## 3-hydroxyanthranilate 3,4-dioxygenase (HAAO), Sus scrofa

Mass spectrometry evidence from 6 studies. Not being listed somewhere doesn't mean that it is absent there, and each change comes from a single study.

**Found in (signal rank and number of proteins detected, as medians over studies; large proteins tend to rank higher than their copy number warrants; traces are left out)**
- liver — no. 190 of 3700 (2 studies, 160 to 220)
- kidney — no. 280 of 3300 (1 study)
- duodenum — no. 1500 of 3500 (1 study)
- stomach pylorus — no. 1800 of 3000 (1 study)
- distal colon — no. 2000 of 3200 (1 study)
- ileum — no. 2100 of 3300 (1 study)
- jejunum — no. 2300 of 3500 (1 study)

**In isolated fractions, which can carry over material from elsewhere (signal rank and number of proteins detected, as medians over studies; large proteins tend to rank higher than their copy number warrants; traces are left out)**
- liver, cytosol — no. 87 of 1300 (1 study)
- kidney, cytosol — no. 200 of 1600 (1 study)
- liver, microsomes — no. 330 of 1800 (1 study)
- seminal plasma, extracellular vesicles — no. 460 of 1700 (1 study)

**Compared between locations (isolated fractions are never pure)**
- gastrointestinal mucus of adult pig | jejunum vs proximal colon | 1.4× higher (n=3)